## Succinate dehydrogenase [ubiquinone] flavoprotein subunit, mitochondrial (Sdha) in Mus musculus (entries 1 to 296 of 593)

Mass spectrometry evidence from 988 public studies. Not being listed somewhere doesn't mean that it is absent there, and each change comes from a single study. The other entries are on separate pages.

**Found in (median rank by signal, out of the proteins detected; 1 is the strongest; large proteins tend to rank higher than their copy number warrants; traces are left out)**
gastric epithelial cells — no. 42 of 4400 (1 study)
kidney tubules — no. 54 of 6100 (2 studies, 29 to 78)
intestinal epithelial cells — no. 63 of 7300 (1 study)
heart left ventricle — no. 39 of 2500 (8 studies, middle half 38 to 42)
right ventricle — no. 54 of 4800 (4 studies, 35 to 84)
left atrium — no. 58 of 5300 (2 studies, 50 to 65)
left ventricle — no. 55 of 4600 (7 studies, 31 to 250)
kidney — no. 57 of 4800 (28 studies, middle half 38 to 98)
right atrium — no. 62 of 5500 (2 studies, 57 to 66)
colon epithelium (Mus musculus with Citrobacter rodentium) — no. 67 of 6300 (1 study)
brown adipose tissue — no. 54 of 3800 (12 studies, middle half 34 to 65)
heart infarct border zone — no. 48 of 2900 (1 study)
sperm — no. 63 of 4200 (3 studies, 42 to 87)
colon epithelial cells — no. 73 of 4700 (5 studies, 37 to 680)
heart — no. 70 of 3300 (40 studies, middle half 46 to 88)
kidney (Mus musculus with Mouse kidney parvovirus) — no. 57 of 2100 (1 study)
diaphragm — no. 98 of 6100 (1 study)
muscle — no. 74 of 3500 (3 studies, 64 to 120)
Purkinje cells — no. 65 of 2600 (1 study)
adipose tissue — no. 110 of 6500 (1 study)
mixed forebrain culture — no. 92 of 3300 (1 study)
cardiomyocytes — no. 64 of 1600 (4 studies, 41 to 74)
cecum — no. 110 of 4200 (1 study)
osteoclasts — no. 98 of 3400 (1 study)
lung adenocarcinoma cells — no. 130 of 5500 (1 study)
intestinal organoids — no. 120 of 4600 (3 studies, 92 to 320)
hepatocytes — no. 110 of 3600 (6 studies, 59 to 620)
type II pneumocytes — no. 73 of 1600 (1 study)
cortical cultures (Mus musculus with Human alphaherpesvirus 1) — no. 120 of 4100 (1 study)
small intestine epithelium — no. 120 of 4200 (2 studies, 110 to 130)
spermatocytes — no. 160 of 7000 (1 study)
kidney cortex — no. 80 of 1700 (2 studies, 36 to 120)
circle of Willis — no. 120 of 4000 (1 study)
cortical cultures — no. 130 of 4200 (1 study)
proximal colon — no. 160 of 5900 (1 study)
cardiac outflow tract — no. 160 of 6200 (1 study)
glomeruli — no. 200 of 9700 (1 study)
prefrontal cortex — no. 160 of 5600 (4 studies, 110 to 220)
distal colon — no. 160 of 6000 (1 study)
extensor digitorum longus muscle — no. 130 of 3400 (2 studies, 83 to 170)
skeletal muscle fibers — no. 83 of 1500 (3 studies, 44 to 120)
soleus muscle — no. 110 of 2700 (9 studies, middle half 79 to 150)
skeletal muscle — no. 130 of 3200 (17 studies, middle half 110 to 200)
submandibular gland — no. 150 of 3900 (1 study)
stomach — no. 210 of 7700 (3 studies, 150 to 560)
olfactory bulb — no. 140 of 3600 (3 studies, 110 to 150)
EpH4 cells — no. 100 of 1800 (1 study)
colon absorptive progenitor cells — no. 99 of 1600 (1 study)
ventral tegmental area — no. 140 of 3200 (1 study)
small intestine — no. 180 of 5200 (3 studies, 150 to 250)
large intestine — no. 210 of 7300 (1 study)
cortico-hippocampal neurons — no. 150 of 3800 (1 study)
testis — no. 170 of 4800 (10 studies, middle half 140 to 340)
triceps brachii muscle — no. 110 of 2000 (1 study)
colon enterocytes — no. 100 of 1500 (1 study)
liver — no. 170 of 4400 (98 studies, middle half 120 to 250)
epididymal white adipose tissue — no. 180 of 4800 (5 studies, 130 to 450)
glomerular endothelial cells — no. 170 of 4000 (1 study)
colon (Mus musculus with Citrobacter rodentium) — no. 180 of 4700 (1 study)
primary myoblasts — no. 190 of 5000 (2 studies, 95 to 290)
muscle-tendon junction — no. 160 of 3400 (1 study)
Y1 cells — no. 160 of 3400 (1 study)
subcutaneous adipose tissue — no. 220 of 6200 (2 studies, 160 to 270)
splenic red pulp macrophages — no. 230 of 6400 (1 study)
jejunum — no. 190 of 4500 (4 studies, 77 to 330)
reprogrammed hepatocytes — no. 180 of 3800 (1 study)
cortical thymic epithelial cells — no. 160 of 2900 (1 study)
mesangial cells — no. 170 of 3500 (1 study)
lymph node fibroblastic reticular cells — no. 150 of 2800 (1 study)
Hoxb8-FL cells — no. 150 of 2600 (1 study)
blood progenitor cells — no. 270 of 8300 (1 study)
colon crypt stem cells — no. 120 of 1600 (1 study)
round spermatids — no. 230 of 6100 (2 studies, 140 to 320)
colon — no. 180 of 3400 (11 studies, middle half 170 to 270)
primary neurons — no. 220 of 5000 (2 studies, 150 to 280)
rectus femoris muscle — no. 160 of 2700 (1 study)
thalamus — no. 220 of 5200 (2 studies, 210 to 230)
bone marrow inflammatory monocytes — no. 250 of 6700 (1 study)
thoracic aorta — no. 210 of 4400 (2 studies, 97 to 320)
alveolar type 2 cells — no. 190 of 3700 (1 study)
gonadal adipose tissue — no. 260 of 6400 (1 study)
brain endothelial cells — no. 190 of 3700 (6 studies, 88 to 680)
liver sinusoidal endothelial cells — no. 260 of 6500 (1 study)
mini-oocytes — no. 250 of 6000 (1 study)
lung fibroblasts — no. 270 of 7100 (1 study)
spinal cord neural stem cells — no. 240 of 5400 (1 study)
visceral adipose tissue — no. 260 of 6300 (2 studies, 190 to 330)
intestine — no. 260 of 6000 (4 studies, 61 to 960)
AML cells — no. 250 of 5600 (1 study)
cerebellum — no. 200 of 3600 (11 studies, middle half 180 to 250)
iKras PDAC cells — no. 240 of 5100 (1 study)
lymph node T cells — no. 280 of 7000 (1 study)
hippocampus — no. 210 of 4100 (48 studies, middle half 140 to 300)
lung tumor — no. 240 of 5000 (2 studies, 230 to 250)
pancreatic islets — no. 250 of 5500 (7 studies, 200 to 300)
primary hepatocytes — no. 240 of 4900 (2 studies, 160 to 310)
liver-recruited macrophages — no. 230 of 4600 (1 study)
peritoneal mast cells — no. 240 of 4700 (1 study)
fetal liver HSPCs — no. 210 of 3800 (1 study)
spinal cord — no. 200 of 3300 (6 studies, 130 to 300)
kidney medullary cells — no. 230 of 4200 (1 study)
brain — no. 230 of 4400 (46 studies, middle half 180 to 280)
B cells — no. 270 of 6000 (3 studies, 160 to 510)
embryonic heart ventricle — no. 79 of 500 (1 study)
hippocampal graft (Homo sapiens with Mus musculus) — no. 310 of 7600 (1 study)
tibialis anterior muscle — no. 160 of 1900 (4 studies, 71 to 180)
striatum — no. 240 of 4700 (11 studies, middle half 170 to 300)
somites — no. 310 of 7500 (1 study)
pulmonary artery smooth muscle cells — no. 170 of 2200 (1 study)
gastrocnemius muscle — no. 170 of 2300 (8 studies, middle half 150 to 190)
anterior presomitic mesoderm — no. 320 of 7500 (1 study)
liver endothelial cells — no. 240 of 4100 (1 study)
cerebral cortex — no. 250 of 4400 (16 studies, middle half 160 to 310)
thymus — no. 330 of 7800 (3 studies, 180 to 410)
bone marrow pro/pre-B cells — no. 240 of 4200 (1 study)
preCFU-E bone marrow progenitors — no. 250 of 4400 (1 study)
B16 cells — no. 280 of 5600 (1 study)
cultured hippocampal neurons — no. 250 of 4400 (1 study)
spermatogonia — no. 290 of 5900 (2 studies, 270 to 320)
ovary — no. 320 of 6900 (2 studies, 230 to 400)
muscle satellite cells — no. 200 of 2700 (1 study)
posterior presomitic mesoderm — no. 340 of 7400 (1 study)
quadriceps muscle — no. 220 of 3100 (3 studies, 100 to 300)
podocytes — no. 290 of 5500 (2 studies, 180 to 400)
preosteoclasts — no. 290 of 5600 (1 study)
lineage-negative bone marrow cells — no. 250 of 4000 (1 study)
activated splenocytes — no. 280 of 5000 (1 study)
spleen B cells — no. 310 of 5900 (2 studies, 300 to 320)
flexor digitorum brevis muscle — no. 160 of 1700 (1 study)
suprachiasmatic nucleus — no. 160 of 1500 (1 study)
Ba/F3 cells — no. 280 of 4900 (3 studies, 220 to 330)
sublingual gland — no. 250 of 3900 (1 study)
gastruloids — no. 290 of 5000 (1 study)
nucleus accumbens — no. 170 of 1700 (4 studies, 130 to 300)
NCU10K cells — no. 250 of 3600 (1 study)
GT1-7 cells — no. 250 of 3700 (1 study)
corpus callosum — no. 300 of 5100 (2 studies, 160 to 430)
MIN6 cells — no. 320 of 5600 (2 studies, 90 to 540)
bone marrow-derived dendritic cells (Mus musculus with Murine coronavirus) — no. 210 of 2600 (1 study)
kidney glomerulus — no. 400 of 8800 (1 study)
spinal cord stem cell cultures — no. 300 of 4900 (1 study)
glomerulus — no. 280 of 4200 (5 studies, 34 to 920)
hypothalamus — no. 270 of 3900 (9 studies, middle half 240 to 410)
forebrain — no. 300 of 4700 (2 studies, 230 to 360)
spleen T cells — no. 250 of 3300 (1 study)
LLC cells — no. 320 of 5500 (1 study)
gonadal white adipocytes — no. 380 of 7600 (1 study)
BV-2 cells — no. 340 of 6000 (5 studies, 240 to 650)
feces (microbial community with Mus musculus) — no. 77 of 310 (3 studies, 69 to 320)
trachea — no. 160 of 1300 (1 study)
activated CD4+ T cells — no. 300 of 4600 (2 studies, 210 to 400)
T cells — no. 320 of 5100 (4 studies, 180 to 840)
dorsal root ganglion macrophages — no. 190 of 1900 (1 study)
hematopoietic progenitor cells — no. 360 of 6600 (1 study)
cortical neurons — no. 320 of 5100 (8 studies, middle half 250 to 430)
forebrain excitatory neurons — no. 310 of 4700 (1 study)
cortical astrocytes — no. 290 of 3900 (2 studies, 140 to 440)
hippocampal neurons — no. 400 of 7300 (2 studies, 230 to 570)
medial forebrain bundle — no. 180 of 1500 (1 study)
NSC-34 cells — no. 370 of 6300 (1 study)
hepatoma cells — no. 440 of 8600 (1 study)
microglia — no. 360 of 5600 (10 studies, middle half 260 to 410)
retinal progenitor cells — no. 330 of 4700 (1 study)
brainstem — no. 280 of 3300 (1 study)
colon secretory progenitor cells — no. 160 of 1100 (1 study)
alveolar macrophages — no. 300 of 4000 (1 study)
pancreas — no. 340 of 4800 (4 studies, 240 to 420)
activated T cells — no. 230 of 2300 (1 study)
RAW264.7 cells — no. 340 of 4900 (5 studies, 210 to 610)
medial prefrontal cortex — no. 240 of 2400 (1 study)
ventral mesencephalon — no. 190 of 1500 (1 study)
N9 microglia — no. 390 of 6300 (1 study)
fibroblasts — no. 390 of 6400 (2 studies, 370 to 420)
BMA3.1A7 cells — no. 370 of 5500 (1 study)
leukemia stem cells — no. 390 of 6100 (2 studies, 370 to 420)
motor cortex — no. 230 of 2100 (1 study)
ear dermis — no. 220 of 2000 (1 study)
head — no. 390 of 5800 (1 study)
MH22a cells — no. 410 of 6300 (1 study)
CD4+ T cells — no. 400 of 6100 (9 studies, middle half 360 to 580)
preMegE bone marrow progenitors — no. 340 of 4200 (1 study)
Th2 cells — no. 440 of 7200 (2 studies, 340 to 540)
back skin dermis — no. 220 of 1900 (1 study)
peritoneal exudate cells — no. 360 of 4700 (1 study)
astrocytes — no. 430 of 6800 (2 studies, 220 to 640)
lacrimal gland — no. 200 of 1500 (1 study)
J774A.1 cells — no. 300 of 3200 (2 studies, 270 to 330)
naive CD8+ T cells — no. 370 of 4700 (2 studies, 240 to 490)
B16-F10 cells — no. 460 of 7400 (1 study)
γδT17 cells — no. 420 of 6100 (1 study)
skin fibroblasts — no. 390 of 5400 (1 study)
activated B cells — no. 470 of 7800 (2 studies, 370 to 570)
pancreatic epithelial cells — no. 390 of 5400 (1 study)
aortic arch — no. 220 of 1700 (3 studies, 150 to 250)
caudate putamen — no. 210 of 1500 (1 study)
MutuDC cells — no. 440 of 6400 (1 study)
induced regulatory T cells — no. 340 of 3800 (1 study)
IMG microglial cells — no. 480 of 7700 (2 studies, 440 to 530)
cortex — no. 280 of 2500 (5 studies, 130 to 450)
embryonic cerebral cortex — no. 430 of 6200 (2 studies, 280 to 590)
T-cell blasts — no. 360 of 4100 (1 study)
spinal cord macrophages — no. 510 of 8400 (1 study)
neural stem cells — no. 340 of 3600 (4 studies, 43 to 1000)
KP-1 cells — no. 340 of 3600 (1 study)
lung — no. 410 of 5000 (21 studies, middle half 300 to 670)
subcutaneous white adipose tissue — no. 450 of 6100 (3 studies, 260 to 650)
hippocampal slice culture — no. 240 of 1800 (1 study)
frontal cortex — no. 380 of 4200 (3 studies, 170 to 470)
neural retina — no. 460 of 6200 (2 studies, 300 to 610)
cochlea — no. 210 of 1300 (1 study)
bone marrow monocytes — no. 370 of 4100 (1 study)
splenic CD4+ T cells — no. 240 of 1700 (1 study)
dorsal root ganglion — no. 520 of 7900 (3 studies, 150 to 530)
cortical GFP-negative cells — no. 370 of 3900 (2 studies, 310 to 430)
pluripotent stem cells — no. 500 of 7000 (1 study)
natural killer cells — no. 400 of 4600 (2 studies, 340 to 470)
LSK hematopoietic stem and progenitor cells — no. 240 of 1500 (1 study)
pelvis — no. 470 of 6100 (1 study)
peritoneal macrophages — no. 500 of 6800 (1 study)
spleen — no. 500 of 6600 (11 studies, middle half 340 to 590)
blood basophils — no. 370 of 3700 (1 study)
cultured microglia — no. 520 of 7000 (1 study)
forearm bone — no. 500 of 6400 (1 study)
cytotoxic T cells — no. 510 of 6600 (5 studies, 380 to 640)
immortalized bone marrow-derived macrophages — no. 420 of 4400 (5 studies, 210 to 560)
aortic root — no. 320 of 2400 (1 study)
immortalized macrophages — no. 370 of 3400 (2 studies, 280 to 470)
mIMCD-3 cells — no. 450 of 5100 (2 studies, 310 to 600)
pancreatic cancer organoids — no. 460 of 5100 (1 study)
tendon — no. 350 of 3000 (2 studies, 140 to 560)
back skin — no. 390 of 3600 (1 study)
retina — no. 360 of 3000 (16 studies, middle half 230 to 540)
bone marrow — no. 440 of 4400 (4 studies, 140 to 520)
hepatocellular carcinoma tumor — no. 220 of 1100 (1 study)
macrophages — no. 500 of 5500 (2 studies, 470 to 530)
colon tuft cells — no. 190 of 830 (1 study)
Neuro-2a cells — no. 490 of 5200 (4 studies, 240 to 890)
ileum — no. 270 of 1600 (3 studies, 200 to 290)
embryo head — no. 580 of 7400 (1 study)
bone marrow-derived dendritic cells — no. 370 of 2900 (2 studies, 220 to 520)
CD8+ T cells — no. 550 of 6500 (15 studies, middle half 390 to 700)
marginal zone B cells — no. 480 of 4900 (1 study)
MPC3 cells — no. 340 of 2500 (1 study)
splenic marginal zone B cells — no. 480 of 4900 (1 study)
neuroblastoma tumor — no. 630 of 8200 (2 studies, 500 to 760)
calvaria — no. 470 of 4600 (1 study)
aorta — no. 370 of 2800 (6 studies, 260 to 470)
tenocytes — no. 560 of 6200 (1 study)
naive CD4+ T cells — no. 420 of 3500 (4 studies, 120 to 550)
bone marrow-derived macrophages — no. 420 of 3600 (13 studies, middle half 350 to 680)
ML-1 cells — no. 600 of 7000 (1 study)
intestinal juice — no. 140 of 360 (1 study)
germinal vesicle oocytes — no. 440 of 3800 (2 studies, 370 to 510)
nucleus pulposus — no. 470 of 4300 (1 study)
abscess interface (Mus musculus with Staphylococcus aureus) — no. 340 of 2200 (1 study)
dentate gyrus — no. 450 of 3800 (2 studies, 96 to 810)
pericytes — no. 530 of 5000 (1 study)
C2C12 cells — no. 590 of 6100 (2 studies, 380 to 800)
hippocampal CA pyramidal cell layer — no. 470 of 3800 (1 study)
Hoxb8-derived macrophages — no. 550 of 5100 (2 studies, 490 to 600)
TtT/GF cells — no. 340 of 2000 (1 study)
embryonic stem cells — no. 540 of 4900 (26 studies, middle half 420 to 620)
embryonic fibroblasts — no. 530 of 4800 (26 studies, middle half 430 to 670)
Paneth cells (Mus musculus with Salmonella enterica) — no. 530 of 4600 (1 study)
C2C12 myotubes — no. 480 of 3700 (4 studies, 220 to 670)
AML12 cells — no. 500 of 4100 (3 studies, 270 to 590)
muscle stem cells — no. 600 of 5900 (2 studies, 420 to 790)
Paneth cells — no. 530 of 4600 (1 study)
LM3 cells — no. 620 of 5800 (1 study)
forepaw — no. 480 of 3500 (1 study)
Pfa1 cells — no. 520 of 4100 (1 study)
inhibitory forebrain neurons — no. 510 of 3800 (1 study)
midbrain — no. 590 of 5100 (1 study)
Hoxb8 progenitor cells — no. 570 of 4800 (1 study)
ileum (Mus musculus with Schistosoma mansoni) — no. 270 of 1100 (1 study)
pre-B cells — no. 460 of 3000 (2 studies, 390 to 520)
MEF cells — no. 600 of 5100 (1 study)
MII oocytes — no. 610 of 5200 (3 studies, 600 to 1200)
prostate — no. 470 of 3100 (2 studies, 420 to 510)
gonadal white adipose tissue — no. 280 of 1000 (1 study)
sciatic nerve — no. 690 of 6400 (5 studies, 350 to 770)
intestinal crypts — no. 530 of 3800 (2 studies, 340 to 720)
pancreatic cancer cells — no. 730 of 7100 (1 study)
reticulocytes — no. 390 of 2000 (1 study)
oocytes and preimplantation embryos — no. 450 of 2600 (1 study)
embryo — no. 640 of 5400 (2 studies, 480 to 810)
CLU177 cells — no. 570 of 4100 (1 study)
superior mesenteric artery — no. 440 of 2400 (1 study)
tail tendon — no. 440 of 2300 (1 study)
small cell lung cancer cells — no. 700 of 5700 (1 study)
full-grown oocytes — no. 520 of 3200 (2 studies, 440 to 600)
2-cell embryo — no. 400 of 1800 (2 studies, 390 to 400)
cerebral microvessels — no. 440 of 2300 (1 study)
CGR8 cells — no. 720 of 6000 (1 study)
NIH-3T3 cells — no. 600 of 4300 (9 studies, middle half 420 to 700)
lung tumor-derived cells — no. 390 of 1800 (1 study)